Title: Oxidation resistance protein 1 (Oxr1) in Mus musculus [Q4KMM3] (entries 1 to 158 of 316)

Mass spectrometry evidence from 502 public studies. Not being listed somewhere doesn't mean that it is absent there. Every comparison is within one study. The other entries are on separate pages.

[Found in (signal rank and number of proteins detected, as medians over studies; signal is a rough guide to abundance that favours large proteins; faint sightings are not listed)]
- prefrontal cortex; rank 260 of 5600 (4 studies, 200 to 1400)
- medial prefrontal cortex; rank 220 of 2400 (1 study)
- hippocampus; rank 300 of 4000 (46 studies, middle half 200 to 490)
- thalamus; rank 340 of 5200 (2 studies, 240 to 430)
- cerebral cortex; rank 350 of 4500 (15 studies, middle half 240 to 480)
- corpus callosum; rank 380 of 5100 (2 studies, 280 to 470)
- forebrain; rank 380 of 4700 (2 studies, 240 to 530)
- midbrain; rank 410 of 5100 (1 study)
- spinal cord macrophages; rank 530 of 8400 (1 study)
- brain; rank 410 of 4300 (47 studies, middle half 290 to 640)
- striatum; rank 440 of 4700 (11 studies, middle half 350 to 650)
- dentate gyrus; rank 420 of 3800 (2 studies, 300 to 540)
- submandibular gland; rank 430 of 3900 (1 study)
- cortex; rank 360 of 2500 (5 studies, 220 to 580)
- frontal cortex; rank 470 of 4200 (3 studies, 380 to 740)
- osteoclasts; rank 450 of 3400 (1 study)
- ventral tegmental area; rank 450 of 3200 (1 study)
- sublingual gland; rank 520 of 3900 (1 study)
- olfactory bulb; rank 510 of 3600 (3 studies, 280 to 850)
- hippocampal graft (Homo sapiens with Mus musculus); rank 770 of 7600 (1 study)
- spinal cord neural stem cells; rank 660 of 5400 (1 study)
- MPC3 cells; rank 470 of 2500 (1 study)
- motor cortex; rank 430 of 2100 (1 study)
- cultured hippocampal neurons; rank 640 of 4400 (1 study)
- Purkinje cells; rank 530 of 2600 (1 study)
- retina; rank 660 of 3800 (14 studies, middle half 540 to 930)
- blood basophils; rank 650 of 3700 (1 study)
- lacrimal gland; rank 420 of 1500 (1 study)
- caudate putamen; rank 430 of 1500 (1 study)
- podocytes; rank 990 of 7400 (1 study)
- fibroblasts; rank 940 of 6400 (2 studies, 490 to 1400)
- nucleus accumbens; rank 480 of 1700 (4 studies, 280 to 630)
- tear fluid; rank 430 of 1300 (2 studies, 230 to 620)
- hippocampal CA pyramidal cell layer; rank 730 of 3800 (1 study)
- mast cells; rank 970 of 6600 (1 study)
- cerebellum; rank 760 of 3500 (12 studies, middle half 460 to 870)
- cornea; rank 450 of 1100 (1 study)
- dentate gyrus granule cell layer; rank 860 of 3700 (1 study)
- brainstem; rank 1000 of 5000 (2 studies, 810 to 1200)
- peripheral nerve; rank 800 of 2900 (1 study)
- neural retina; rank 1200 of 6200 (2 studies, 780 to 1500)
- lung adenocarcinoma cells; rank 1100 of 5500 (1 study)
- medial forebrain bundle; rank 580 of 1500 (1 study)
- dorsal root ganglion; rank 1400 of 7900 (3 studies, 890 to 1900)
- ventral mesencephalon; rank 590 of 1500 (1 study)
- hypothalamus; rank 980 of 3900 (9 studies, middle half 780 to 1000)
- neural stem cells; rank 1000 of 4000 (3 studies, 930 to 5800)
- sciatic nerve; rank 1300 of 5500 (6 studies, 400 to 1700)
- bone marrow inflammatory monocytes; rank 1400 of 6700 (1 study)
- cortical GFP-negative cells; rank 1000 of 3200 (1 study)
- mini-oocytes; rank 1400 of 6000 (1 study)
- spinal cord; rank 1100 of 3300 (5 studies, 930 to 1400)
- cortical astrocytes; rank 1500 of 6500 (1 study)
- Renca cells; rank 580 of 920 (1 study)
- mixed forebrain culture; rank 1100 of 3300 (1 study)
- gastrocnemius muscle; rank 1300 of 4700 (2 studies, 630 to 2100)
- lung neutrophils; rank 1300 of 4200 (1 study)
- epididymal white adipose tissue; rank 1500 of 5500 (4 studies, 1300 to 3100)
- gonadal adipose tissue; rank 1600 of 6400 (1 study)
- quadriceps muscle; rank 1400 of 4700 (2 studies, 800 to 2000)
- NIH-3T3 cells; rank 1600 of 5800 (4 studies, 1300 to 3300)
- round spermatids; rank 1700 of 6100 (2 studies, 1300 to 2000)
- NCU10K cells; rank 1300 of 3600 (1 study)
- C2C12 cells; rank 1700 of 6100 (2 studies, 1500 to 1900)
- primary neurons; rank 2100 of 9200 (1 study)
- lung tumor-derived cells; rank 930 of 1800 (1 study)
- bone marrow-derived macrophages; rank 1700 of 6100 (9 studies, middle half 1300 to 2100)
- astrocytes; rank 1800 of 6800 (2 studies, 1400 to 2300)
- IMG microglial cells; rank 2000 of 7700 (2 studies, 1300 to 2800)
- bone marrow neutrophils; rank 1400 of 3800 (2 studies, 1300 to 1600)
- liver sinusoidal endothelial cells; rank 1900 of 6500 (1 study)
- bone marrow monocytes; rank 1500 of 4100 (1 study)
- Hepa 1-6 cells; rank 2100 of 7800 (1 study)
- sperm; rank 1600 of 4600 (2 studies, 1400 to 1900)
- cortico-hippocampal neurons; rank 1500 of 3800 (1 study)
- testis; rank 2000 of 6600 (6 studies, 470 to 5000)
- primary myoblasts; rank 1900 of 6000 (1 study)
- reprogrammed hepatocytes; rank 1500 of 3800 (1 study)
- muscle stem cells; rank 2000 of 5900 (2 studies, 980 to 2900)
- pancreatic cancer cells; rank 2200 of 7100 (1 study)
- hippocampal neurons; rank 2200 of 7300 (2 studies, 1400 to 3000)
- circle of Willis; rank 1700 of 4000 (1 study)
- glomeruli; rank 2600 of 9700 (1 study)
- nucleus pulposus; rank 1800 of 4300 (1 study)
- hippocampal slice culture; rank 1100 of 1800 (1 study)
- liver endothelial cells; rank 1800 of 4100 (1 study)
- lung tumor; rank 1800 of 4400 (1 study)
- CLU177 cells; rank 1800 of 4100 (1 study)
- pericytes; rank 2000 of 5000 (1 study)
- AML12 cells; rank 1800 of 4100 (3 studies, 1300 to 2300)
- cortical neurons; rank 2200 of 5800 (4 studies, 870 to 4500)
- preosteoclasts; rank 2100 of 5600 (1 study)
- peritoneal mast cells; rank 2000 of 4700 (1 study)
- pancreas; rank 2400 of 7000 (3 studies, 1700 to 2800)
- MH22a cells; rank 2400 of 6300 (1 study)
- oocytes; rank 1800 of 3700 (3 studies, 1400 to 2400)
- spermatogonia; rank 2600 of 7300 (1 study)
- Hoxb8-derived macrophages; rank 2200 of 5100 (2 studies, 2200 to 2300)
- iKras PDAC cells; rank 2200 of 5100 (1 study)
- full-grown oocytes; rank 2000 of 4200 (1 study)
- lens fiber cells; rank 1600 of 2400 (1 study)
- Pfa1 cells; rank 2000 of 4100 (1 study)
- AML cells; rank 2400 of 5600 (1 study)
- bone marrow; rank 2800 of 7600 (2 studies, 2700 to 2900)
- large intestine; rank 2700 of 7300 (1 study)
- KPK cells; rank 1900 of 3700 (1 study)
- BV-2 cells; rank 2900 of 8100 (1 study)
- N9 microglia; rank 2600 of 6300 (1 study)
- macrophages; rank 2400 of 5500 (2 studies, 1400 to 3500)
- spermatocytes; rank 2800 of 7000 (1 study)
- mIMCD3 cells; rank 2500 of 5400 (1 study)
- lymph node fibroblastic reticular cells; rank 1800 of 2800 (1 study)
- neural progenitor cells; rank 1600 of 2400 (1 study)
- microglia; rank 2700 of 6100 (8 studies, middle half 2400 to 3300)
- natural killer cells; rank 2400 of 4600 (1 study)
- 3T3-L1 adipocytes; rank 1900 of 3000 (1 study)
- pancreatic islets; rank 2900 of 7200 (4 studies, 2500 to 3700)
- MII oocytes; rank 2200 of 4200 (2 studies, 2000 to 2500)
- skin fibroblasts; rank 2600 of 5400 (1 study)
- blood progenitor cells; rank 3200 of 8300 (1 study)
- glomerular endothelial cells; rank 2200 of 4000 (1 study)
- embryonic fibroblasts; rank 2800 of 6400 (15 studies, middle half 1800 to 4100)
- soleus muscle; rank 2400 of 4700 (2 studies, 1900 to 2900)
- forearm bone; rank 2800 of 6400 (1 study)
- spinal cord stem cell cultures; rank 2500 of 4900 (1 study)
- gonadal white adipocytes; rank 3100 of 7600 (1 study)
- visceral adipose tissue; rank 2900 of 6300 (2 studies, 2100 to 3600)
- B16-F10 cells; rank 3100 of 7400 (1 study)
- brown adipose tissue; rank 2800 of 6000 (4 studies, 1400 to 4300)
- femur; rank 2900 of 6200 (1 study)
- lung; rank 2900 of 6500 (12 studies, middle half 2700 to 3200)
- lineage-negative bone marrow cells; rank 2300 of 4000 (1 study)
- diaphragm; rank 2900 of 6100 (1 study)
- peritoneal macrophages; rank 3000 of 6800 (1 study)
- liver; rank 2700 of 5400 (56 studies, middle half 2100 to 3300)
- hepatoma cells; rank 3400 of 8600 (1 study)
- forebrain excitatory neurons; rank 2500 of 4700 (1 study)
- cancer-associated fibroblasts; rank 2800 of 5500 (1 study)
- blood myeloid cells; rank 2900 of 6000 (1 study)
- peritoneal exudate cells; rank 2600 of 4700 (1 study)
- induced regulatory T cells; rank 2300 of 3800 (1 study)
- pancreatic cancer organoids; rank 2700 of 5100 (1 study)
- kidney glomerulus; rank 3600 of 8800 (1 study)
- paw skin; rank 3200 of 6900 (2 studies, 2200 to 4200)
- pelvis; rank 3000 of 6100 (1 study)
- subcutaneous adipose tissue; rank 3100 of 6200 (2 studies, 2400 to 3800)
- naive CD8+ T cells; rank 2600 of 4300 (1 study)
- cardiac outflow tract; rank 3100 of 6200 (1 study)
- Hoxb8-derived neutrophils; rank 2500 of 3900 (1 study)
- small intestine; rank 2900 of 5200 (1 study)
- E0771 cells; rank 3100 of 6000 (1 study)
- heart left ventricle; rank 2800 of 5100 (2 studies, 2300 to 3400)
- brain endothelial cells; rank 3200 of 6400 (2 studies, 2900 to 3500)
- bEnd.3 cells; rank 3000 of 5300 (2 studies, 2900 to 3000)
- cultured microglia; rank 3400 of 7000 (1 study)
- B16 cells; rank 3000 of 5600 (1 study)
- spleen; rank 3700 of 8100 (7 studies, 2800 to 4800)
- KP-1 cells; rank 2500 of 3600 (1 study)